Title: Voltage-dependent calcium channel gamma-8 subunit (Cacng8), Rattus norvegicus

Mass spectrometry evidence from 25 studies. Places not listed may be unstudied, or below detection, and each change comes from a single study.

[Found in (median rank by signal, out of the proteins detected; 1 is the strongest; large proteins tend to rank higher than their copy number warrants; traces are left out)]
hippocampus | rank 880 of 4600 (8 studies, middle half 590 to 1300)
medial amygdala | rank 1300 of 4500 (1 study)
cerebral cortex | rank 1600 of 3900 (1 study)
neocortex | rank 1600 of 3300 (1 study)
nucleus accumbens | rank 2200 of 5900 (2 studies, 1800 to 2700)
lateral septum | rank 1800 of 3800 (1 study)
medial prefrontal cortex | rank 2100 of 4500 (1 study)
brain | rank 1900 of 3300 (5 studies, 1800 to 2700)
frontal cortex | rank 2700 of 5800 (2 studies, 2000 to 3400)
cerebellar white matter | rank 2500 of 4900 (1 study)

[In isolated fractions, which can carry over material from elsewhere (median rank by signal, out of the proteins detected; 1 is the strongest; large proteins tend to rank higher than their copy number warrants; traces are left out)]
cortical neurons, cell surface | rank 18 of 830 (1 study)
brain, synaptic vesicles | rank 440 of 3200 (1 study)
hippocampus, synaptoneurosomes | rank 520 of 3800 (1 study)
hippocampus, synaptosomes | rank 540 of 2100 (1 study)

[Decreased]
NHE6 knockout vs wild type — hippocampus of 8.5-month-old male rats — 1.5x (n=7)